== Felis catus RPS12 – 40S ribosomal protein S12 [A0A2I2U1K1] ==

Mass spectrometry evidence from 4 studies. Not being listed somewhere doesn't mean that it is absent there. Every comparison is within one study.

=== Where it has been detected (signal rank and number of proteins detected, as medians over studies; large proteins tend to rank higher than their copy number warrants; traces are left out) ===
- oocytes [#670 of 3200 (1 study)]
- renal medulla [#640 of 2400 (1 study)]
- renal cortex [#720 of 2600 (1 study)]
- connective tissue [#1000 of 1800 (1 study)]
- brain [#930 of 1300 (1 study)]
- skeletal muscle [#1200 of 2100 (1 study)]